## Proteins in the soluble extract of mouse tail tendon (wild-type C57BL/6J) (1 to 183 of 2562)

Tail tendons from 18-week-old female wild-type C57BL/6J mice were homogenised in a deoxycholate-based detergent buffer. The supernatant forms this soluble fraction; the less soluble material was extracted separately with high salt and SDS. Mature type I collagen fibrils resist this mild extraction, so the fraction favours cellular and loosely bound matrix proteins.

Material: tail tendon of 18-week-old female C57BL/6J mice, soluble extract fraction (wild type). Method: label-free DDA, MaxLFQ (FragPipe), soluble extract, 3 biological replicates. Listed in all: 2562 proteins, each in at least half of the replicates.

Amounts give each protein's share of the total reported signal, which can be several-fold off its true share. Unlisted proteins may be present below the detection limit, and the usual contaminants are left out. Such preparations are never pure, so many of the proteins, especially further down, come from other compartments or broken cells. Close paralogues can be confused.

Decorin (Dcn): 3.3%, usual location: secreted and extracellular space; Keratocan (Kera): 3%, usual location: secreted and extracellular space; Vimentin (Vim): 2.8%, usual location: cytoplasm and cytoskeleton; Fibromodulin (Fmod): 2.8%, usual location: secreted and extracellular space; Collagen alpha-1(VI) chain (Col6a1): 2.7%, usual location: secreted and extracellular space; Cochlin (Coch): 2.5%, usual location: secreted and extracellular space; Collagen alpha-2(VI) chain (Col6a2): 2.3%, usual location: secreted and extracellular space; Prolargin (Prelp): 2%, usual location: secreted and extracellular space; Tenascin XB (Tnxb): 2%; Actin, cytoplasmic 1 (Actb): 1.7%, usual location: cytoplasm and cytoskeleton; Histone H4 (H4c1): 1.6%, usual location: nucleus and chromosome.
Histone H2A.Z (H2az1): 1.5%, usual location: nucleus and chromosome; Histone H3.3C (H3-5): 1.5%, usual location: nucleus and chromosome; Myosin-1 (Myh1): 1.5%, usual location: cytoplasm and myofibril; Biglycan (Bgn): 1.5%, usual location: secreted and extracellular space; Histone H2B type 1-M (H2bc14): 1.4%, usual location: nucleus and chromosome; Albumin (Alb): 1.4%, usual location: secreted; Collagen alpha-1(XII) chain (Col12a1): 1.3%, usual location: secreted and extracellular space; Collagen alpha-3(VI) chain (Col6a3): 1.3%; Mimecan (Ogn): 1.1%, usual location: secreted and extracellular space; Myelin protein P0 (Mpz): 0.92%; Myelin basic protein (Mbp): 0.89%.
Actin, alpha skeletal muscle (Acta1): 0.88%, usual location: cytoplasm and cytoskeleton; Annexin A2 (Anxa2): 0.84%, usual location: secreted and extracellular space; Thrombospondin-4 (Thbs4): 0.83%, usual location: endoplasmic reticulum and sarcoplasmic reticulum; CD9 antigen (Cd9): 0.79%, usual location: cell membrane and membrane; Prelamin-A/C (Lmna): 0.77%, usual location: nucleus and nucleoplasm; CD5 antigen-like (Cd5l): 0.65%, usual location: secreted and cytoplasm; Elongation factor 1-gamma (Eef1g): 0.54%; Hemoglobin, beta adult s chain (Hbb-bs): 0.54%; Tubulin alpha-1A chain (Tuba1a): 0.51%, usual location: cytoplasm and cytoskeleton; Pigment epithelium-derived factor (Serpinf1): 0.5%, usual location: secreted and melanosome; Caveolae-associated protein 1 (Cavin1): 0.49%, usual location: membrane and caveola.
Hemoglobin subunit alpha (Hba): 0.43%; Protein S100-A4 (S100a4): 0.43%, usual location: secreted and nucleus; Myocilin (Myoc): 0.43%, usual location: secreted and Golgi; Collagen alpha-1(I) chain (Col1a1): 0.42%, usual location: secreted and extracellular space; Transforming growth factor-beta-induced protein ig-h3 (Tgfbi): 0.41%, usual location: secreted and extracellular space; Asporin (Aspn): 0.38%, usual location: secreted and extracellular space; Tubulin beta-5 chain (Tubb5): 0.36%, usual location: cytoplasm and cytoskeleton; Proteoglycan 4 (Prg4): 0.35%, usual location: secreted; Filamin-C (Flnc): 0.35%, usual location: cytoplasm and membrane; Galectin-3 (Lgals3): 0.33%, usual location: cytoplasm and nucleus; Elongation factor 1-alpha 1 (Eef1a1): 0.32%, usual location: cytoplasm and nucleus.
Procollagen C-endopeptidase enhancer 1 (Pcolce): 0.3%, usual location: secreted; Fibrillin-1 (Fbn1): 0.3%, usual location: secreted and extracellular space; AHNAK nucleoprotein (Ahnak): 0.3%; Ubiquitin-ribosomal protein eS31 fusion protein (Rps27a): 0.3%, usual location: cytoplasm and nucleus; Pleckstrin homology-like domain family B member 1 (Phldb1): 0.3%; Glyceraldehyde-3-phosphate dehydrogenase (Gapdh): 0.3%, usual location: cytoplasm and cytosol; Collagen alpha-1(VII) chain (Col7a1): 0.29%, usual location: secreted and extracellular space; Tenascin (Tnc): 0.26%, usual location: secreted and extracellular space; Cartilage intermediate layer protein 2 (Cilp2): 0.25%, usual location: secreted and extracellular space; Microfibrillar-associated protein 5 (Mfap5): 0.25%, usual location: secreted and extracellular space; Tropomyosin beta chain (Tpm2): 0.24%, usual location: cytoplasm and cytoskeleton.
Lactadherin (Mfge8): 0.22%, usual location: membrane and secreted; Neurofilament medium polypeptide (Nefm): 0.22%, usual location: cytoplasm and cytoskeleton; Histone H1.0 (H1-0): 0.22%, usual location: nucleus and chromosome; Outer mitochondrial transmembrane helix translocase (Atad1): 0.21%, usual location: mitochondrion and peroxisome; 14-3-3 protein epsilon (Ywhae): 0.21%, usual location: nucleus and cytoplasm; Collagen alpha-1(II) chain (Col2a1): 0.2%, usual location: secreted and extracellular space; Histone H1.4 (H1-4): 0.2%, usual location: nucleus and chromosome; Cadherin-13 (Cdh13): 0.2%, usual location: cell membrane and cytoplasm; Angiopoietin-related protein 7 (Angptl7): 0.19%, usual location: secreted; Lumican (Lum): 0.19%, usual location: secreted and extracellular space; ATP synthase F(1) complex subunit alpha, mitochondrial (Atp5f1a): 0.19%, usual location: mitochondrion and cell membrane.
EH domain-containing protein 2 (Ehd2): 0.19%, usual location: cell membrane and membrane; Bifunctional glutamate/proline--tRNA ligase (Eprs1): 0.19%, usual location: cytoplasm and cytosol; Large ribosomal subunit protein eL32 (Rpl32): 0.19%, usual location: cytoplasm; NADH-cytochrome b5 reductase 3 (Cyb5r3): 0.18%, usual location: endoplasmic reticulum and mitochondrion; ABI family member 3 binding protein (Abi3bp): 0.18%; ADP/ATP translocase 1 (Slc25a4): 0.18%, usual location: mitochondrion and membrane; Ras-related protein Rab-1B (Rab1b): 0.18%, usual location: cytoplasm and membrane; Caveolin-1 (Cav1): 0.17%, usual location: Golgi and cell membrane; Ras-related protein Rab-14 (Rab14): 0.17%, usual location: recycling endosome and early endosome membrane; Myosin regulatory light chain 11 (Myl11): 0.17%; Cartilage oligomeric matrix protein (Comp): 0.17%, usual location: secreted and extracellular space.
Heat shock cognate 71 kDa protein (Hspa8): 0.17%, usual location: cytoplasm and melanosome; Serpin H1 (Serpinh1): 0.17%, usual location: endoplasmic reticulum; Caveolae-associated protein 3 (Cavin3): 0.17%, usual location: cytoplasm and cytosol; Collagen alpha-2(I) chain (Col1a2): 0.16%, usual location: secreted and extracellular space; Fibronectin 1 (Fn1): 0.16%; Stalled ribosome sensor GCN1 (Gcn1): 0.15%, usual location: cytoplasm; Thy-1 membrane glycoprotein (Thy1): 0.15%, usual location: cell membrane; Inositol 1,4,5-trisphosphate-gated calcium channel ITPR3 (Itpr3): 0.15%, usual location: endoplasmic reticulum and cytoplasmic vesicle; Spectrin alpha chain, non-erythrocytic 1 (Sptan1): 0.15%; Inter-alpha-trypsin inhibitor heavy chain H3 (Itih3): 0.15%, usual location: secreted; Adiponectin (Adipoq): 0.14%, usual location: secreted.
Chondroadherin (Chad): 0.14%, usual location: secreted and extracellular space; Gelsolin (Gsn): 0.14%, usual location: cytoplasm and cytoskeleton; Immunoglobulin heavy constant mu (Ighm): 0.14%, usual location: secreted and cell membrane; Neurofilament light polypeptide (Nefl): 0.14%, usual location: cell projection and axon; Myosin light chain 1/3, skeletal muscle isoform (Myl1): 0.14%; Glutamate dehydrogenase 1, mitochondrial (Glud1): 0.13%, usual location: mitochondrion and endoplasmic reticulum; Guanine nucleotide-binding protein G(i) subunit alpha-2 (Gnai2): 0.13%, usual location: cytoplasm and cytoskeleton; Myosin light chain 6B (Myl6b): 0.13%; Plectin (Plec): 0.13%, usual location: cytoplasm and cytoskeleton; Pyruvate kinase PKM (Pkm): 0.13%, usual location: cytoplasm and nucleus; Peptidyl-prolyl cis-trans isomerase A (Ppia): 0.13%, usual location: cytoplasm and secreted.
ADP-ribosylation factor 5 (Arf5): 0.13%, usual location: Golgi and cytoplasm; Galectin-1 (Lgals1): 0.12%, usual location: secreted and extracellular space; Tubulin beta-3 chain (Tubb3): 0.12%, usual location: cytoplasm and cytoskeleton; Prolow-density lipoprotein receptor-related protein 1 (Lrp1): 0.12%, usual location: cell membrane and membrane; Peroxiredoxin-4 (Prdx4): 0.12%, usual location: cytoplasm and endoplasmic reticulum; Inter-alpha-trypsin inhibitor heavy chain H1 (Itih1): 0.12%, usual location: secreted; Microfibrillar-associated protein 2 (Mfap2): 0.12%, usual location: secreted and extracellular space; Protein disulfide-isomerase (P4hb): 0.12%, usual location: endoplasmic reticulum and melanosome; Periaxin (Prx): 0.12%; Dihydropyrimidinase-like 3 (Dpysl3): 0.12%; Cytoskeleton-associated protein 4 (Ckap4): 0.12%, usual location: endoplasmic reticulum and cell membrane.
Coagulation factor XIII A chain (F13a1): 0.12%, usual location: cytoplasm and secreted; Nucleoside diphosphate kinase A (Nme1): 0.11%, usual location: cytoplasm and nucleus; Alpha-1-antitrypsin 1-1 (Serpina1a): 0.11%, usual location: secreted; Elongation factor 2 (Eef2): 0.11%, usual location: cytoplasm and nucleus; Nucleoside diphosphate kinase (Nme1nme2): 0.11%; Endoplasmin (Hsp90b1): 0.11%, usual location: endoplasmic reticulum and sarcoplasmic reticulum lumen; Neutral alpha-glucosidase AB (Ganab): 0.11%, usual location: endoplasmic reticulum and Golgi; Long-chain-fatty-acid--CoA ligase 4 (Acsl4): 0.11%, usual location: mitochondrion and peroxisome; Fructose-bisphosphate aldolase A (Aldoa): 0.11%, usual location: cytoplasm and myofibril; Dihydropyrimidinase-related protein 2 (Dpysl2): 0.11%; Basement membrane-specific heparan sulfate proteoglycan core protein (Hspg2): 0.11%.
Transmembrane protein 43 (Tmem43): 0.1%, usual location: endoplasmic reticulum and nucleus; L-lactate dehydrogenase A chain (Ldha): 0.1%, usual location: cytoplasm; Transmembrane emp24 domain-containing protein 10 (Tmed10): 0.1%, usual location: endoplasmic reticulum and Golgi; Protein S100-A6 (S100a6): 0.098%, usual location: nucleus and cytoplasm; Guanine nucleotide-binding protein G(I)/G(S)/G(T) subunit beta-2 (Gnb2): 0.098%, usual location: cytoplasm and perinuclear region; Prostacyclin synthase (Ptgis): 0.094%, usual location: endoplasmic reticulum; Myosin-7 (Myh7): 0.094%, usual location: cytoplasm and myofibril; Alpha-actinin-4 (Actn4): 0.093%, usual location: nucleus and cytoplasm; Cysteine-rich protein 1 (Crip1): 0.093%; Pregnancy zone protein (Pzp): 0.092%, usual location: secreted; Matrilin-2 (Matn2): 0.092%, usual location: secreted.
Reticulon-3 (Rtn3): 0.092%, usual location: endoplasmic reticulum and Golgi; Large ribosomal subunit protein eL8 (Rpl7a): 0.092%, usual location: cytoplasm; Tubulin beta-2A chain (Tubb2a): 0.09%, usual location: cytoplasm and cytoskeleton; Macrophage mannose receptor 1 (Mrc1): 0.09%, usual location: endosome membrane and cell membrane; Prolyl 4-hydroxylase subunit alpha-1 (P4ha1): 0.09%, usual location: endoplasmic reticulum; Apolipoprotein A-I (Apoa1): 0.089%, usual location: secreted; Transmembrane emp24 domain-containing protein 9 (Tmed9): 0.089%, usual location: endoplasmic reticulum and Golgi; Large ribosomal subunit protein uL30 (Rpl7): 0.089%, usual location: cytoplasm; Non-selective voltage-gated ion channel VDAC2 (Vdac2): 0.088%, usual location: mitochondrion and membrane; Sodium/potassium-transporting ATPase subunit alpha-1 (Atp1a1): 0.088%, usual location: cell membrane and basolateral cell membrane; Heat shock protein HSP 90-beta (Hsp90ab1): 0.087%, usual location: cytoplasm and melanosome.
Peptidyl-prolyl cis-trans isomerase FKBP9 (Fkbp9): 0.087%, usual location: endoplasmic reticulum; Myosin-2 (Myh2): 0.087%, usual location: cytoplasm and myofibril; Annexin A5 (Anxa5): 0.087%; Small ribosomal subunit protein eS27 (Rps27): 0.086%, usual location: cytoplasm and nucleus; Dolichyl-diphosphooligosaccharide--protein glycosyltransferase 48 kDa subunit (Ddost): 0.086%, usual location: endoplasmic reticulum; Ras-related protein Rap-1b (Rap1b): 0.086%, usual location: cell membrane and cytoplasm; Endoplasmic reticulum chaperone BiP (Hspa5): 0.085%, usual location: endoplasmic reticulum and melanosome; Voltage-gated monoatomic cation channel TMEM109 (Tmem109): 0.084%, usual location: nucleus and endoplasmic reticulum; Thioredoxin (Txn): 0.083%, usual location: nucleus and cytoplasm; Aldo-keto reductase family 1 member A1 (Akr1a1): 0.083%, usual location: cytoplasm and cytosol; Reticulon-4 (Rtn4): 0.082%, usual location: endoplasmic reticulum and cell membrane.
Alpha-1-antitrypsin 1-4 (Serpina1d): 0.081%, usual location: secreted; Peripherin (Prph): 0.08%; Sideroflexin-3 (Sfxn3): 0.079%, usual location: mitochondrion; Aquaporin-1 (Aqp1): 0.078%, usual location: cell membrane; Rab GDP dissociation inhibitor beta (Gdi2): 0.077%, usual location: cytoplasm and membrane; Ras-related C3 botulinum toxin substrate 1 (Rac1): 0.077%, usual location: cell membrane and melanosome; Eukaryotic translation initiation factor 3 subunit G (Eif3g): 0.076%, usual location: cytoplasm and nucleus; Ectonucleoside triphosphate diphosphohydrolase 2 (Entpd2): 0.075%, usual location: cell membrane; Aminopeptidase N (Anpep): 0.075%, usual location: cell membrane; Beta-actin-like protein 2 (Actbl2): 0.075%, usual location: cytoplasm and cytoskeleton; Epoxide hydrolase 1 (Ephx1): 0.074%, usual location: microsome membrane and endoplasmic reticulum.
Myosin-9 (Myh9): 0.074%, usual location: cytoplasm and cytoskeleton; Spectrin beta chain, non-erythrocytic 1 (Sptbn1): 0.073%, usual location: cytoplasm and cytoskeleton; Annexin A4 (Anxa4): 0.073%, usual location: zymogen granule membrane; Aspartate aminotransferase, mitochondrial (Got2): 0.072%, usual location: mitochondrion and cell membrane; ATP synthase F(1) complex catalytic subunit beta, mitochondrial (Atp5f1b): 0.072%, usual location: mitochondrion; Tubulin beta-4B chain (Tubb4b): 0.072%, usual location: cytoplasm and cytoskeleton; Transcriptional activator protein Pur-alpha (Pura): 0.072%, usual location: nucleus; High mobility group protein B1 (Hmgb1): 0.072%, usual location: nucleus and cytoplasm; 14-3-3 protein zeta/delta (Ywhaz): 0.071%, usual location: cytoplasm and melanosome; Myosin-8 (Myh8): 0.07%, usual location: cytoplasm and myofibril; Aldehyde dehydrogenase, mitochondrial (Aldh2): 0.07%, usual location: mitochondrion.
Protein disulfide-isomerase A3 (Pdia3): 0.07%, usual location: endoplasmic reticulum and melanosome; Moesin (Msn): 0.07%, usual location: cell membrane and cytoplasm; Rho-related GTP-binding protein RhoC (Rhoc): 0.069%, usual location: cell membrane and cleavage furrow; Destrin (Dstn): 0.069%; Histone H1.2 (H1-2): 0.069%, usual location: nucleus and chromosome; Small ribosomal subunit protein uS15 (Rps13): 0.069%, usual location: cytoplasm and nucleus; Versican core protein (Vcan): 0.069%.

Small leucine-rich proteoglycans (decorin, keratocan, fibromodulin, prolargin), type VI collagen, tenascin-X and cochlin rank highest, as expected for tendon matrix, while type I collagen ranks low because it stays largely insoluble. Myelin proteins (P0, MBP) and skeletal muscle myosin and actin point to nerve and muscle dissected with the tail tendons, and albumin and haemoglobin come from blood.